# SHSP domain-containing protein (LOC100779969), Glycine max

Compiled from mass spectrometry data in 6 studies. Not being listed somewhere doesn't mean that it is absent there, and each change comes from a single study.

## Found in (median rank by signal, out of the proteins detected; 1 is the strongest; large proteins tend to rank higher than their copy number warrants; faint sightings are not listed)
radicle  #75 of 3100 (1 study)
seed  #160 of 3500 (1 study)
alternative protein food  #190 of 4300 (1 study)
miso (microbial community with Glycine max)  #160 of 1200 (1 study)
tofu  #180 of 1300 (1 study)
tempeh (microbial community with Glycine max)  #160 of 1100 (1 study)
soy milk  #68 of 160 (1 study)
root  #2000 of 5500 (1 study)

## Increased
roots including hypocotyl of 4-day-old soybean seedlings, flooding-tolerant mutant line; flooding (2 days) vs non-flooded, in mutant line: 2-fold (n=3)